**Bos taurus SLC12A9 Solute carrier family 12 member 9**

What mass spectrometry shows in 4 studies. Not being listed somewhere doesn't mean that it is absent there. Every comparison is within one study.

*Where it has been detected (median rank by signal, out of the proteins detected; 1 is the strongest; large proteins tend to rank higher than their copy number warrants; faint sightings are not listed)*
  blastocyst [no. 880 of 2000 (1 study)]
  myoblasts [no. 2700 of 4800 (1 study)]
  kidney [no. 2800 of 5200 (1 study)]
  granulosa cells [no. 2600 of 4100 (1 study)]

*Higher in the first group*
  conventional differentiation medium vs undifferentiated myoblasts in myoblast medium — primary bovine myoblast lines derived from skeletal muscle and expanded in culture — 1.5x (n=2)